ribosomal protein L28 (rpmB), Azotobacter vinelandii [[gene=rpmB]]

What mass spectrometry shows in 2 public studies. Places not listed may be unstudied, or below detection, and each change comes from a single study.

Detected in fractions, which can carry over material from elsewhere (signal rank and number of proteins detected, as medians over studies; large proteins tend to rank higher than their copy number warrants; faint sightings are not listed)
  cultured cells, partially purified extract: rank 55 of 1300 (1 study)
  cultured cells, outer membrane: rank 65 of 430 (1 study)
  cultured cells, cytoplasm: rank 220 of 750 (1 study)